## ENDOD1 (Endonuclease domain containing 1) in Sus scrofa [F1STI9]

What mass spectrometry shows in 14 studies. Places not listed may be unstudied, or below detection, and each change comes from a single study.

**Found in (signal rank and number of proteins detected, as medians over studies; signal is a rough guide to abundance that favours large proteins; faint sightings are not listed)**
anterior pituitary cells  no. 460 of 6400 (1 study)
glomerulus  no. 350 of 1400 (1 study)
skeletal muscle  no. 700 of 3000 (1 study)
pancreatic ductal organoids  no. 1600 of 8300 (1 study)
longissimus dorsi muscle  no. 1400 of 5100 (1 study)
IPEC-J2 cells (Sus scrofa with Salmonella enterica)  no. 1000 of 2100 (1 study)
lung  no. 1600 of 4600 (1 study)
caudate nucleus  no. 1700 of 5100 (1 study)
endometrium  no. 1800 of 5100 (1 study)
IPEC-J2 cells  no. 1300 of 2000 (1 study)
pancreas  no. 2500 of 6500 (2 studies, 1800 to 3300)
cerebral cortex  no. 2400 of 4600 (1 study)
lung  no. 2900 of 6100 (1 study)
proximal colon  no. 2200 of 3500 (1 study)
right atrium  no. 2800 of 5200 (1 study)
left atrium  no. 3100 of 5200 (1 study)
right ventricle  no. 3400 of 5000 (1 study)
left ventricle  no. 3400 of 5000 (1 study)

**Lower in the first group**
6 months vs 0 months old, small-body Lijiang pigs, in longissimus dorsi muscle of small-body Lijiang pigs: 1.9× (n=3)